**Pseudomonas putida fleN Site-determining protein [Q88EW0]**

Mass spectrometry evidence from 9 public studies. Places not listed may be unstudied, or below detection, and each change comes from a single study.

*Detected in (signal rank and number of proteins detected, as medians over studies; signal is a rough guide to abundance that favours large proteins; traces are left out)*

- cultured cells; rank 780 of 1900 (8 studies, middle half 760 to 820)

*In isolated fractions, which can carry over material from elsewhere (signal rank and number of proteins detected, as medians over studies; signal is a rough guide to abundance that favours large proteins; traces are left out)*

- cultured cells, membranes; rank 520 of 2400 (1 study)

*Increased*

- cells of engineered Pseudomonas putida KT2440 strains; evolved strain LSM1 vs parental strain JE3692, both in glucose minimal medium: 2.6× (n=4)
- cells of engineered Pseudomonas putida KT2440 strains; evolved strain LSM1 vs parental strain JE3692, both in high sugar mixture medium: 4.6× (n=4)
- Pseudomonas putida KT2440 wild-type cells carrying plasmid pTE518; 1 g/L isoprenol vs glucose: 2.5× (n=2)
- Pseudomonas putida KT2440 wild-type cells carrying plasmid pTE518; 2 g/L isoprenol vs glucose: 1.9× (n=2)
- Pseudomonas putida KT2440 engineered strain 2595; 24 h vs 8 h in deepwell plates: 1.6× (n=3)
- Pseudomonas putida KT2440 engineered strain 2595; 48 h vs 8 h in deepwell plates: 1.6× (n=3)

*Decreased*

- engineered Pseudomonas putida KT2440 strain 2162 cells; fleQ deletion vs parent strain: 10× (n=4)